## Canis lupus VCP Valosin containing protein

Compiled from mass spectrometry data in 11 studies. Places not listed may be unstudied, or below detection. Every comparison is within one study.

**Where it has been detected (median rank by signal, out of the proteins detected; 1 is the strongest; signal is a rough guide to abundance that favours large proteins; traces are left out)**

endothelial colony-forming cells — #180 of 7200 (1 study)
mammary tumor — #110 of 2000 (1 study)

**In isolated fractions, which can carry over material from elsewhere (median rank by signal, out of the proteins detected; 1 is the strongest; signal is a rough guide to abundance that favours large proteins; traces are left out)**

adipose-derived mesenchymal stem cells, culture medium — #25 of 580 (2 studies, 21 to 29)
MDCK cells, extracellular vesicles — #74 of 680 (2 studies, 45 to 100)
distal colon, mucus — #210 of 3600 (1 study)
jejunum, mucus — #250 of 3500 (1 study)
proximal colon, mucus — #260 of 3200 (1 study)
ileum, mucus — #260 of 3100 (1 study)
duodenum, mucus — #280 of 3300 (1 study)
dog uterine stromal cells, extracellular vesicles — #310 of 2200 (1 study)
cecum, mucus — #360 of 2700 (1 study)
cerebrospinal fluid, SEC fraction 4 — #240 of 1100 (1 study)

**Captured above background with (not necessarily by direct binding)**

anti-GFP pull-downs from MDCK-C7 cells expressing tagged human claudins or GFP; claudin 9 pull-down vs GFP alone: 2.2x (n=4)
streptavidin pull-downs of APEX2 proximity-labelled proteins from MDCK-II cells; Pals1-APEX2-EGFP with H2O2 (0 min) vs no-peroxide control: 21x (n=3)

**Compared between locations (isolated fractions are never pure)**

pooled cerebrospinal fluid from dogs; SEC fraction 3 (EV-enriched) vs intact CSF: 31x higher (n=3)